== Mus musculus Pxmp4, Peroxisomal membrane protein 4 ==

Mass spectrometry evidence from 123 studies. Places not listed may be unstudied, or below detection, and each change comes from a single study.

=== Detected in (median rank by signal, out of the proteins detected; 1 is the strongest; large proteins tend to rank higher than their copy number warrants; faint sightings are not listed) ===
• liver-recruited macrophages: rank 860 of 4600 (1 study)
• gonadal white adipocytes: rank 1200 of 7600 (1 study)
• hepatocytes: rank 1700 of 6600 (3 studies, 980 to 1900)
• kidney tubules: rank 1700 of 6100 (2 studies, 1500 to 2000)
• kidney: rank 1700 of 5100 (21 studies, middle half 1300 to 2300)
• adipose tissue: rank 2000 of 6500 (1 study)
• liver: rank 1900 of 5300 (59 studies, middle half 1400 to 2500)
• primary hepatocytes: rank 2100 of 4900 (2 studies, 1300 to 2800)
• alveolar macrophages: rank 1900 of 4000 (1 study)
• IMG microglial cells: rank 3000 of 8100 (1 study)
• small intestine: rank 2700 of 6900 (1 study)
• cardiomyocytes: rank 2600 of 5500 (1 study)
• brown adipose tissue: rank 2900 of 6000 (4 studies, 1300 to 3800)
• epididymal white adipose tissue: rank 2900 of 6200 (3 studies, 2300 to 3100)
• subcutaneous adipose tissue: rank 3500 of 8700 (1 study)
• visceral adipose tissue: rank 3700 of 8700 (1 study)
• glomerulus: rank 2800 of 5100 (2 studies, 2700 to 3000)
• brain endothelial cells: rank 3600 of 7200 (1 study)
• subcutaneous white adipose tissue: rank 3500 of 6900 (2 studies, 3200 to 3800)
• lung: rank 4200 of 9400 (2 studies, 3300 to 5000)
• gastric epithelial cells: rank 2900 of 4400 (1 study)
• mast cells: rank 3700 of 6600 (1 study)
• intestinal epithelial cells: rank 4000 of 7300 (1 study)
• thymus: rank 4200 of 7900 (2 studies, 3300 to 5200)
• kidney glomerulus: rank 4500 of 8800 (1 study)
• CD4+ T cells: rank 3600 of 5600 (1 study)
• embryonic fibroblasts: rank 4600 of 8800 (1 study)
• hippocampal neurons: rank 4600 of 8000 (1 study)
• testis: rank 4900 of 8500 (2 studies, 4700 to 5000)
• gonadal adipose tissue: rank 4200 of 6400 (1 study)
• MIN6 cells: rank 4900 of 8300 (1 study)
• colon: rank 5200 of 8800 (1 study)
• peritoneal macrophages: rank 4700 of 6800 (1 study)
• T cells: rank 5000 of 7400 (1 study)
• spinal cord macrophages: rank 5800 of 8400 (1 study)

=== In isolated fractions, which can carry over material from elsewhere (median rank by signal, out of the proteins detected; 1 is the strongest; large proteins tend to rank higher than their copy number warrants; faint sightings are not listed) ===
• liver, mitochondria: rank 400 of 1900 (2 studies, 210 to 580)

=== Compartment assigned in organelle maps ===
• peroxisome: kidney, liver

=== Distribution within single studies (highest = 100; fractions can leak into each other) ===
• kidney 100, liver 39, brain 10
• kidney 100, liver 53, brain 13

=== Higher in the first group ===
• Myc knockout vs control, in splenic follicular B cells from mice, sorted and activated in culture with anti-IgM and IL-4 for 24 h: 2.6× (n=3)
• 4 weeks vs 1 week of age, in brain of C57BL/6J mice: 3.3× (n=9)
• wild-type C. rodentium-attached cells (6 dpi) vs uninfected, in EpCAM+ colonic epithelial cells sorted from distal colon of C57BL/6 mice: 1.7× (n=3)
• CRM12 C. rodentium-attached cells (6 dpi) vs uninfected, in EpCAM+ colonic epithelial cells sorted from distal colon of C57BL/6 mice: 1.6× (n=3)
• C. rodentium-attached vs non-attached cells, CRM12 infection at 6 dpi, in EpCAM+ colonic epithelial cells sorted from distal colon of C57BL/6 mice: 1.7× (n=3)
• treated vs untreated, in distal colon of mice: 1.6× (n=8)
• differentiated enterocyte-like state (Wnt inhibition with IWP-2) vs crypt-like state (Wnt stimulation with CHIR99021), in mini-gut organoids grown from mouse Lgr5+ intestinal stem cells in Matrigel: 24× (n=3)
• differentiated (Wnt inhibition, IWP-2) vs crypt-like (Wnt stimulation, CHIR99021), in mini-gut organoids grown in Matrigel from mouse Lgr5+ intestinal stem cells: 23× (n=3)
• 4 weeks vs 1 week of age, in kidney of C57BL/6J mice: 3.7× (n=10)
• NPLC0393 vs no NPLC0393, both with CCl4, in liver of male C57BL/6 mice: 1.7× (n=3)
• IMT vs vehicle, both on a high-fat diet, in liver tissue of adult male C57BL/6N mice on a high-fat diet: 1.5× (n=3)
• IMT vs vehicle, both on a chow diet, in ultrapure mitochondria isolated from liver of adult male C57BL/6N mice on a chow diet: 1.8× (n=3)
• Suox knockout vs wild type, in liver of mice: 2.9× (n=5)
• lanifibranor (30 mg/kg, 21 days) vs vehicle, in liver of female Lal-/- (lysosomal acid lipase-deficient) mice: 3.2× (n=4)
• hepatocyte-specific Atg7 knockout vs control, in cytoplasmic fraction of livers from 3-month-old C57BL/6 mice: 2×
• hepatocyte Atg7 knockout with p62 S351A vs control, in cytoplasmic fraction of livers from 3-month-old C57BL/6 mice: 2.2×
• hepatocyte Atg7 knockout with p62 T352A vs control, in cytoplasmic fraction of livers from 3-month-old C57BL/6 mice: 2×
• 32 °C vs 37 °C, both in 350 mOsm/l medium, in quiescent primary lung fibroblasts from mice, grown to confluence in culture: 1.9× (n=2)
• 24 h 2D culture of primary hepatocytes vs whole liver, in primary hepatocytes isolated from liver of adult male C57BL/6NTac mice and 2D-cultured vs liver of adult male C57BL/6NTac mice: 3.2× (n=8)
• 4 weeks vs 1 week of age, in spleen of C57BL/6J mice: 1.6× (n=10)
• cold (5 °C) vs thermoneutral (30 °C), 3 weeks, in subcutaneous white adipose tissue of male C57BL/6J mice: 1.8× (n=5)

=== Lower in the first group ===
• activated vs naive, in primary B cells from mouse lymph nodes: quantified only in Naive (n=3)
• FOXK1 overexpression vs empty vector, both activated with CD3/CD28 for 24 h, in primary CD4+ T cells from mice transduced with a Foxk1 vector vs primary CD4+ T cells from mice transduced with an empty vector: 1.5× (n=4)
• CD3/CD28 activation for 48 h vs non-stimulated, empty vector, in primary CD4+ T cells from mice transduced with an empty vector: 1.6× (n=4)
• Usp30 knockout vs wild type, both restimulated with anti-CD3 for 4.5 h, in in vitro activated cytotoxic T lymphocytes from mouse, maintained in IL-2: quantified only in WT TCR 4.5 h (n=4)
• unilateral ureteral obstruction vs sham operation, in kidney of adult mice: 42× (n=5)
• SEKI melanoma xenograft cachexia vs tumour-free controls, females, in liver of BALB/c nude mice: 1.4× (n=2)
• SEKI melanoma xenograft cachexia vs tumour-free controls, males, in liver of BALB/c nude mice: 1.3× (n=2)
• hepatocyte Tsc1 knockout with RagA GTP vs wild type, in livers of adult female mice after 24 h fasting: 1.5× (n=4)
• liver-specific Lonp1 knockout vs wild type, in liver of mice: 1.9× (n=3)
• C26 tumour-bearing cachexia vs PBS control, both vehicle-treated, in liver of adult male CD2F1 mice: 1.8× (n=4)
• IgE and IL-4 vs untreated, in cultured primary mouse mast cells: 2.5× (n=4)
• IgE and IL-33 vs untreated, in cultured primary mouse mast cells: 2.4× (n=4)
• IL-4 and IL-33 vs untreated, in cultured primary mouse mast cells: 3.3× (n=4)
• IgE, IL-4 and IL-33 vs untreated, in cultured primary mouse mast cells: 2.3× (n=4)
• 14-week-old vs 4-week-old females, in paw skin (dermis and epidermis) of C57BL/6J mice: 1.7× (n=4)
• imiquimod with vehicle gel vs vehicle gel only, in back skin of adult mice: 1.9× (n=6)

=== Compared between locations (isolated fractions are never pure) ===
• dorsal spinal cord vs dorsal root ganglia, in Mus musculus: 2.8× lower (n=6)
• kidney vs brain, in Mus musculus: 10× higher (n=2)
• kidney vs brain, in Mus musculus: 7.6× higher (n=2)
• kidney vs liver, ZT4, in Mus musculus nuclear extract: 2.2× higher (n=3)
• kidney vs liver, ZT10, in Mus musculus nuclear extract: 6.1× higher (n=3)
• liver vs brain, in Mus musculus: 4.1× higher (n=2)
• lung vs kidney, in Mus musculus: quantified only in kidney (n=3)
• lung vs liver, ZT7, in Mus musculus nuclear extract: 6.4× lower (n=3)
• lung vs liver, ZT10, in Mus musculus nuclear extract: 7.4× lower (n=3)